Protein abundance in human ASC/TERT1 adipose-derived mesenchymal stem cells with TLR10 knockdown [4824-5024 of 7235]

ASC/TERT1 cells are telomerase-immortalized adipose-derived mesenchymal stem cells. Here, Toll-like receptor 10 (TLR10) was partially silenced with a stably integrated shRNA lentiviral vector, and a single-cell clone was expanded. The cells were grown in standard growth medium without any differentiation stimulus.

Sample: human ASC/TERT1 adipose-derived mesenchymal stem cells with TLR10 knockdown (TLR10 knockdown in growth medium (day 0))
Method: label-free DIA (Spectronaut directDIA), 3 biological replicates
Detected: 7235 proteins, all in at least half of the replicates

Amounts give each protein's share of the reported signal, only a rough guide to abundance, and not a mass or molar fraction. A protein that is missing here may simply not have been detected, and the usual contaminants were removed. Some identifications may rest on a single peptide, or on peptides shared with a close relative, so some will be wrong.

{"gene": "ALG11", "accession": "Q2TAA5", "share (ppm)": 9.5, "found in": "3/3"}
{"gene": "METTL9", "accession": "Q9H1A3", "share (ppm)": 9.5, "found in": "3/3"}
{"gene": "NAA35", "accession": "Q5VZE5", "share (ppm)": 9.4, "found in": "3/3"}
{"gene": "BCL2L12", "accession": "Q9HB09", "share (ppm)": 9.4, "found in": "3/3"}
{"gene": "FUNDC2", "accession": "Q9BWH2", "share (ppm)": 9.4, "found in": "3/3"}
{"gene": "PRDM16", "accession": "Q9HAZ2", "share (ppm)": 9.4, "found in": "3/3"}
{"gene": "RBM33", "accession": "Q96EV2", "share (ppm)": 9.4, "found in": "3/3"}
{"gene": "MFAP4", "accession": "P55083", "share (ppm)": 9.4, "found in": "3/3"}
{"gene": "POP7", "accession": "O75817", "share (ppm)": 9.4, "found in": "3/3"}
{"gene": "BCAR1", "accession": "P56945", "share (ppm)": 9.4, "found in": "3/3"}
{"gene": "UQCR11", "accession": "O14957", "share (ppm)": 9.4, "found in": "3/3"}
{"gene": "CLN5", "accession": "O75503", "share (ppm)": 9.4, "found in": "3/3"}
{"gene": "SUCO", "accession": "Q9UBS9", "share (ppm)": 9.4, "found in": "3/3"}
{"gene": "UBE3B", "accession": "Q7Z3V4", "share (ppm)": 9.4, "found in": "3/3"}
{"gene": "ATP9A", "accession": "O75110", "share (ppm)": 9.4, "found in": "3/3"}
{"gene": "RHEB", "accession": "Q15382", "share (ppm)": 9.4, "found in": "3/3"}
{"gene": "APOBEC3A/APOBEC3B", "accession": "P31941", "share (ppm)": 9.4, "found in": "3/3"}
{"gene": "HAUS8", "accession": "Q9BT25", "share (ppm)": 9.4, "found in": "3/3"}
{"gene": "MED23", "accession": "Q9ULK4", "share (ppm)": 9.4, "found in": "3/3"}
{"gene": "USF1", "accession": "P22415", "share (ppm)": 9.4, "found in": "3/3"}
{"gene": "NFKBIA", "accession": "P25963", "share (ppm)": 9.4, "found in": "3/3"}
{"gene": "ECHDC2", "accession": "Q86YB7", "share (ppm)": 9.4, "found in": "2/3"}
{"gene": "LLPH", "accession": "Q9BRT6", "share (ppm)": 9.4, "found in": "3/3"}
{"gene": "SBNO1", "accession": "A3KN83", "share (ppm)": 9.3, "found in": "3/3"}
{"gene": "BCOR", "accession": "Q6W2J9", "share (ppm)": 9.3, "found in": "3/3"}
{"gene": "H2AC18", "accession": "Q6FI13", "share (ppm)": 9.3, "found in": "3/3"}
{"gene": "NDUFAF8", "accession": "A1L188", "share (ppm)": 9.3, "found in": "3/3"}
{"gene": "ANK2", "accession": "Q01484", "share (ppm)": 9.3, "found in": "3/3"}
{"gene": "CDK9", "accession": "P50750", "share (ppm)": 9.3, "found in": "3/3"}
{"gene": "RLIG1", "accession": "Q8N999", "share (ppm)": 9.3, "found in": "3/3"}
{"gene": "AKAP9", "accession": "Q99996", "share (ppm)": 9.3, "found in": "3/3"}
{"gene": "LRRC41", "accession": "Q15345", "share (ppm)": 9.3, "found in": "3/3"}
{"gene": "RHBDF1", "accession": "Q96CC6", "share (ppm)": 9.3, "found in": "3/3"}
{"gene": "UHRF2", "accession": "Q96PU4", "share (ppm)": 9.3, "found in": "3/3"}
{"gene": "HOXC10", "accession": "Q9NYD6", "share (ppm)": 9.3, "found in": "3/3"}
{"gene": "CCN2", "accession": "P29279", "share (ppm)": 9.3, "found in": "3/3"}
{"gene": "ZFYVE26", "accession": "Q68DK2", "share (ppm)": 9.3, "found in": "3/3"}
{"gene": "BLOC1S4", "accession": "Q9NUP1", "share (ppm)": 9.3, "found in": "3/3"}
{"gene": "RAB24", "accession": "Q969Q5", "share (ppm)": 9.3, "found in": "3/3"}
{"gene": "RAB6B", "accession": "Q9NRW1", "share (ppm)": 9.3, "found in": "3/3"}
{"gene": "CBX4", "accession": "O00257", "share (ppm)": 9.3, "found in": "3/3"}
{"gene": "OS9", "accession": "Q13438", "share (ppm)": 9.3, "found in": "3/3"}
{"gene": "CROCC", "accession": "Q5TZA2", "share (ppm)": 9.3, "found in": "3/3"}
{"gene": "NLRP5", "accession": "P59047", "share (ppm)": 9.3, "found in": "3/3"}
{"gene": "HTT", "accession": "P42858", "share (ppm)": 9.3, "found in": "3/3"}
{"gene": "ITGBL1", "accession": "O95965", "share (ppm)": 9.3, "found in": "3/3"}
{"gene": "MPHOSPH10", "accession": "O00566", "share (ppm)": 9.3, "found in": "3/3"}
{"gene": "RINT1", "accession": "Q6NUQ1", "share (ppm)": 9.3, "found in": "3/3"}
{"gene": "GLE1", "accession": "Q53GS7", "share (ppm)": 9.3, "found in": "3/3"}
{"gene": "MEF2D", "accession": "Q14814", "share (ppm)": 9.3, "found in": "3/3"}
{"gene": "MTA3", "accession": "Q9BTC8", "share (ppm)": 9.3, "found in": "3/3"}
{"gene": "PIEZO1", "accession": "Q92508", "share (ppm)": 9.3, "found in": "3/3"}
{"gene": "LGMN", "accession": "Q99538", "share (ppm)": 9.3, "found in": "3/3"}
{"gene": "FAM234A", "accession": "Q9H0X4", "share (ppm)": 9.3, "found in": "3/3"}
{"gene": "RSPRY1", "accession": "Q96DX4", "share (ppm)": 9.2, "found in": "3/3"}
{"gene": "DOCK6", "accession": "Q96HP0", "share (ppm)": 9.2, "found in": "3/3"}
{"gene": "STEEP1", "accession": "Q9H5V9", "share (ppm)": 9.2, "found in": "3/3"}
{"gene": "USP16", "accession": "Q9Y5T5", "share (ppm)": 9.2, "found in": "3/3"}
{"gene": "ARHGAP21", "accession": "Q5T5U3", "share (ppm)": 9.2, "found in": "3/3"}
{"gene": "CDC37L1", "accession": "Q7L3B6", "share (ppm)": 9.2, "found in": "3/3"}
{"gene": "OTOF", "accession": "Q9HC10", "share (ppm)": 9.2, "found in": "2/3"}
{"gene": "NT5DC3", "accession": "Q86UY8", "share (ppm)": 9.2, "found in": "3/3"}
{"gene": "SIPA1", "accession": "Q96FS4", "share (ppm)": 9.2, "found in": "3/3"}
{"gene": "ERCC6L", "accession": "Q2NKX8", "share (ppm)": 9.2, "found in": "3/3"}
{"gene": "SARS2", "accession": "Q9NP81", "share (ppm)": 9.2, "found in": "3/3"}
{"gene": "SSBP4", "accession": "Q9BWG4", "share (ppm)": 9.2, "found in": "3/3"}
{"gene": "PGPEP1", "accession": "Q9NXJ5", "share (ppm)": 9.2, "found in": "3/3"}
{"gene": "NCS1", "accession": "P62166", "share (ppm)": 9.2, "found in": "3/3"}
{"gene": "EPHA2", "accession": "P29317", "share (ppm)": 9.2, "found in": "3/3"}
{"gene": "LIX1L", "accession": "Q8IVB5", "share (ppm)": 9.2, "found in": "3/3"}
{"gene": "RTN2", "accession": "O75298", "share (ppm)": 9.2, "found in": "3/3"}
{"gene": "UTP25", "accession": "Q68CQ4", "share (ppm)": 9.2, "found in": "3/3"}
{"gene": "PPT1", "accession": "P50897", "share (ppm)": 9.2, "found in": "3/3"}
{"gene": "ARID1A", "accession": "O14497", "share (ppm)": 9.2, "found in": "3/3"}
{"gene": "NUBP1", "accession": "P53384", "share (ppm)": 9.2, "found in": "3/3"}
{"gene": "ERVK-19", "accession": "Q9YNA8", "share (ppm)": 9.2, "found in": "3/3"}
{"gene": "WDR74", "accession": "Q6RFH5", "share (ppm)": 9.2, "found in": "3/3"}
{"gene": "JUND", "accession": "P17535", "share (ppm)": 9.2, "found in": "3/3"}
{"gene": "AP4E1", "accession": "Q9UPM8", "share (ppm)": 9.2, "found in": "3/3"}
{"gene": "SMAD1", "accession": "Q15797", "share (ppm)": 9.1, "found in": "3/3"}
{"gene": "CCNH", "accession": "P51946", "share (ppm)": 9.1, "found in": "3/3"}
{"gene": "SIL1", "accession": "Q9H173", "share (ppm)": 9.1, "found in": "3/3"}
{"gene": "DHRS7B", "accession": "Q6IAN0", "share (ppm)": 9.1, "found in": "3/3"}
{"gene": "CWC22", "accession": "Q9HCG8", "share (ppm)": 9.1, "found in": "3/3"}
{"gene": "RUFY2", "accession": "Q8WXA3", "share (ppm)": 9.1, "found in": "3/3"}
{"gene": "SLC30A6", "accession": "Q6NXT4", "share (ppm)": 9.1, "found in": "3/3"}
{"gene": "RIPK2", "accession": "O43353", "share (ppm)": 9.1, "found in": "3/3"}
{"gene": "MTPAP", "accession": "Q9NVV4", "share (ppm)": 9.1, "found in": "3/3"}
{"gene": "KNOP1", "accession": "Q1ED39", "share (ppm)": 9.1, "found in": "3/3"}
{"gene": "TANC2", "accession": "Q9HCD6", "share (ppm)": 9.1, "found in": "3/3"}
{"gene": "TMEM63B", "accession": "Q5T3F8", "share (ppm)": 9.1, "found in": "3/3"}
{"gene": "LAMA2", "accession": "P24043", "share (ppm)": 9.1, "found in": "3/3"}
{"gene": "SLC52A2", "accession": "Q9HAB3", "share (ppm)": 9.1, "found in": "3/3"}
{"gene": "SNRPGP15/SNRPG", "accession": "A8MWD9", "share (ppm)": 9.1, "found in": "3/3"}
{"gene": "COMMD4", "accession": "Q9H0A8", "share (ppm)": 9.1, "found in": "3/3"}
{"gene": "ANAPC2", "accession": "Q9UJX6", "share (ppm)": 9.1, "found in": "3/3"}
{"gene": "CNOT11", "accession": "Q9UKZ1", "share (ppm)": 9.1, "found in": "3/3"}
{"gene": "TEP1", "accession": "Q99973", "share (ppm)": 9.1, "found in": "3/3"}
{"gene": "SEPHS2", "accession": "Q99611", "share (ppm)": 9.1, "found in": "3/3"}
{"gene": "MED14", "accession": "O60244", "share (ppm)": 9.1, "found in": "3/3"}
{"gene": "TRIM26", "accession": "Q12899", "share (ppm)": 9.1, "found in": "3/3"}
{"gene": "EDEM3", "accession": "Q9BZQ6", "share (ppm)": 9.1, "found in": "3/3"}
{"gene": "C5orf24", "accession": "Q7Z6I8", "share (ppm)": 9.1, "found in": "3/3"}
{"gene": "FBXO6", "accession": "Q9NRD1", "share (ppm)": 9, "found in": "3/3"}
{"gene": "TXNRD3", "accession": "Q86VQ6", "share (ppm)": 9, "found in": "3/3"}
{"gene": "B3GALT6", "accession": "Q96L58", "share (ppm)": 9, "found in": "3/3"}
{"gene": "NFXL1", "accession": "Q6ZNB6", "share (ppm)": 9, "found in": "3/3"}
{"gene": "TNS2", "accession": "Q63HR2", "share (ppm)": 9, "found in": "3/3"}
{"gene": "TFAM", "accession": "Q00059", "share (ppm)": 9, "found in": "3/3"}
{"gene": "OSBPL11", "accession": "Q9BXB4", "share (ppm)": 9, "found in": "3/3"}
{"gene": "SS18", "accession": "Q15532", "share (ppm)": 9, "found in": "3/3"}
{"gene": "TCAF1", "accession": "Q9Y4C2", "share (ppm)": 9, "found in": "3/3"}
{"gene": "FAM133B/FAM133A", "accession": "Q5BKY9", "share (ppm)": 9, "found in": "3/3"}
{"gene": "PTK2B", "accession": "Q14289", "share (ppm)": 9, "found in": "2/3"}
{"gene": "ERRFI1", "accession": "Q9UJM3", "share (ppm)": 9, "found in": "3/3"}
{"gene": "NME6", "accession": "O75414", "share (ppm)": 9, "found in": "3/3"}
{"gene": "CFH", "accession": "P08603", "share (ppm)": 9, "found in": "3/3"}
{"gene": "BRAT1", "accession": "Q6PJG6", "share (ppm)": 9, "found in": "3/3"}
{"gene": "TNFAIP3", "accession": "P21580", "share (ppm)": 9, "found in": "3/3"}
{"gene": "VARS2", "accession": "Q5ST30", "share (ppm)": 9, "found in": "3/3"}
{"gene": "UXS1", "accession": "Q8NBZ7", "share (ppm)": 9, "found in": "3/3"}
{"gene": "MOCS3", "accession": "O95396", "share (ppm)": 9, "found in": "3/3"}
{"gene": "BTN2A1", "accession": "Q7KYR7", "share (ppm)": 8.9, "found in": "3/3"}
{"gene": "CDK19", "accession": "Q9BWU1", "share (ppm)": 8.9, "found in": "3/3"}
{"gene": "NLRX1", "accession": "Q86UT6", "share (ppm)": 8.9, "found in": "3/3"}
{"gene": "PRKD2", "accession": "Q9BZL6", "share (ppm)": 8.9, "found in": "3/3"}
{"gene": "CALCRL", "accession": "Q16602", "share (ppm)": 8.9, "found in": "3/3"}
{"gene": "THAP11", "accession": "Q96EK4", "share (ppm)": 8.9, "found in": "3/3"}
{"gene": "PRMT6", "accession": "Q96LA8", "share (ppm)": 8.9, "found in": "3/3"}
{"gene": "GPR108", "accession": "Q9NPR9", "share (ppm)": 8.9, "found in": "3/3"}
{"gene": "FOSL1", "accession": "P15407", "share (ppm)": 8.9, "found in": "3/3"}
{"gene": "ORC4", "accession": "O43929", "share (ppm)": 8.9, "found in": "3/3"}
{"gene": "CHEK2", "accession": "O96017", "share (ppm)": 8.9, "found in": "3/3"}
{"gene": "SNX33", "accession": "Q8WV41", "share (ppm)": 8.9, "found in": "3/3"}
{"gene": "MAPK8IP3", "accession": "Q9UPT6", "share (ppm)": 8.9, "found in": "3/3"}
{"gene": "SCAMP1", "accession": "O15126", "share (ppm)": 8.9, "found in": "3/3"}
{"gene": "CTDSPL2", "accession": "Q05D32", "share (ppm)": 8.9, "found in": "3/3"}
{"gene": "LRRC20", "accession": "Q8TCA0", "share (ppm)": 8.9, "found in": "3/3"}
{"gene": "RAP2A", "accession": "P10114", "share (ppm)": 8.9, "found in": "3/3"}
{"gene": "CASK", "accession": "O14936", "share (ppm)": 8.9, "found in": "3/3"}
{"gene": "ZNF629", "accession": "Q9UEG4", "share (ppm)": 8.9, "found in": "3/3"}
{"gene": "TWSG1", "accession": "Q9GZX9", "share (ppm)": 8.9, "found in": "3/3"}
{"gene": "MAPRE2", "accession": "Q15555", "share (ppm)": 8.9, "found in": "3/3"}
{"gene": "ARSB", "accession": "P15848", "share (ppm)": 8.9, "found in": "3/3"}
{"gene": "EML1", "accession": "O00423", "share (ppm)": 8.9, "found in": "3/3"}
{"gene": "KRI1", "accession": "Q8N9T8", "share (ppm)": 8.9, "found in": "3/3"}
{"gene": "JCAD", "accession": "Q9P266", "share (ppm)": 8.9, "found in": "3/3"}
{"gene": "SERAC1", "accession": "Q96JX3", "share (ppm)": 8.9, "found in": "3/3"}
{"gene": "CDK2", "accession": "P24941", "share (ppm)": 8.9, "found in": "3/3"}
{"gene": "RNASEL", "accession": "Q05823", "share (ppm)": 8.9, "found in": "3/3"}
{"gene": "ZNFX1", "accession": "Q9P2E3", "share (ppm)": 8.9, "found in": "3/3"}
{"gene": "VGLL4", "accession": "Q14135", "share (ppm)": 8.8, "found in": "3/3"}
{"gene": "LYST", "accession": "Q99698", "share (ppm)": 8.8, "found in": "3/3"}
{"gene": "NEBL", "accession": "O76041", "share (ppm)": 8.8, "found in": "3/3"}
{"gene": "RMND5A", "accession": "Q9H871", "share (ppm)": 8.8, "found in": "3/3"}
{"gene": "PGK2", "accession": "P07205", "share (ppm)": 8.8, "found in": "3/3"}
{"gene": "HDAC1", "accession": "Q13547", "share (ppm)": 8.8, "found in": "3/3"}
{"gene": "DMXL1", "accession": "Q9Y485", "share (ppm)": 8.8, "found in": "3/3"}
{"gene": "KATNA1", "accession": "O75449", "share (ppm)": 8.8, "found in": "3/3"}
{"gene": "XPA", "accession": "P23025", "share (ppm)": 8.8, "found in": "3/3"}
{"gene": "POMGNT1", "accession": "Q8WZA1", "share (ppm)": 8.8, "found in": "3/3"}
{"gene": "BOD1", "accession": "Q96IK1", "share (ppm)": 8.8, "found in": "3/3"}
{"gene": "USP48", "accession": "Q86UV5", "share (ppm)": 8.8, "found in": "3/3"}
{"gene": "PREPL", "accession": "Q4J6C6", "share (ppm)": 8.8, "found in": "3/3"}
{"gene": "RFC1", "accession": "P35251", "share (ppm)": 8.8, "found in": "3/3"}
{"gene": "UBE2G2", "accession": "P60604", "share (ppm)": 8.8, "found in": "3/3"}
{"gene": "ATG4A", "accession": "Q8WYN0", "share (ppm)": 8.8, "found in": "3/3"}
{"gene": "ADAMTSL1", "accession": "Q8N6G6", "share (ppm)": 8.8, "found in": "3/3"}
{"gene": "CCN4", "accession": "O95388", "share (ppm)": 8.8, "found in": "3/3"}
{"gene": "NSMCE2", "accession": "Q96MF7", "share (ppm)": 8.8, "found in": "3/3"}
{"gene": "RUNX1", "accession": "Q01196", "share (ppm)": 8.8, "found in": "2/3"}
{"gene": "DESI1", "accession": "Q6ICB0", "share (ppm)": 8.8, "found in": "3/3"}
{"gene": "NCKIPSD", "accession": "Q9NZQ3", "share (ppm)": 8.8, "found in": "3/3"}
{"gene": "SAMD1", "accession": "Q6SPF0", "share (ppm)": 8.8, "found in": "3/3"}
{"gene": "SMG5", "accession": "Q9UPR3", "share (ppm)": 8.8, "found in": "3/3"}
{"gene": "BCL7C", "accession": "Q8WUZ0", "share (ppm)": 8.8, "found in": "3/3"}
{"gene": "TANGO2", "accession": "Q6ICL3", "share (ppm)": 8.8, "found in": "3/3"}
{"gene": "ANK3", "accession": "Q12955", "share (ppm)": 8.8, "found in": "3/3"}
{"gene": "STARD5", "accession": "Q9NSY2", "share (ppm)": 8.8, "found in": "3/3"}
{"gene": "SLC7A6OS", "accession": "Q96CW6", "share (ppm)": 8.8, "found in": "3/3"}
{"gene": "TPST2", "accession": "O60704", "share (ppm)": 8.8, "found in": "3/3"}
{"gene": "TASOR", "accession": "Q9UK61", "share (ppm)": 8.8, "found in": "3/3"}
{"gene": "NEK1", "accession": "Q96PY6", "share (ppm)": 8.7, "found in": "3/3"}
{"gene": "PPT2", "accession": "Q9UMR5", "share (ppm)": 8.7, "found in": "3/3"}
{"gene": "PTDSS1", "accession": "P48651", "share (ppm)": 8.7, "found in": "3/3"}
{"gene": "MX2", "accession": "P20592", "share (ppm)": 8.7, "found in": "3/3"}
{"gene": "IMPA2", "accession": "O14732", "share (ppm)": 8.7, "found in": "3/3"}
{"gene": "ABCA1", "accession": "O95477", "share (ppm)": 8.7, "found in": "3/3"}
{"gene": "WDR54", "accession": "Q9H977", "share (ppm)": 8.7, "found in": "3/3"}
{"gene": "LETMD1", "accession": "Q6P1Q0", "share (ppm)": 8.7, "found in": "3/3"}
{"gene": "MTFP1", "accession": "Q9UDX5", "share (ppm)": 8.7, "found in": "3/3"}
{"gene": "CC2D1B", "accession": "Q5T0F9", "share (ppm)": 8.7, "found in": "3/3"}
{"gene": "CD248", "accession": "Q9HCU0", "share (ppm)": 8.7, "found in": "3/3"}
{"gene": "CD274", "accession": "Q9NZQ7", "share (ppm)": 8.7, "found in": "3/3"}
{"gene": "DIP2C", "accession": "Q9Y2E4", "share (ppm)": 8.7, "found in": "3/3"}
{"gene": "TRAPPC6B", "accession": "Q86SZ2", "share (ppm)": 8.7, "found in": "3/3"}
{"gene": "CRTC2", "accession": "Q53ET0", "share (ppm)": 8.7, "found in": "3/3"}
{"gene": "VMA12", "accession": "Q8N511", "share (ppm)": 8.7, "found in": "3/3"}
{"gene": "RBPJ", "accession": "Q06330", "share (ppm)": 8.7, "found in": "3/3"}
{"gene": "ORC5", "accession": "O43913", "share (ppm)": 8.7, "found in": "3/3"}
{"gene": "RANBP6", "accession": "O60518", "share (ppm)": 8.7, "found in": "3/3"}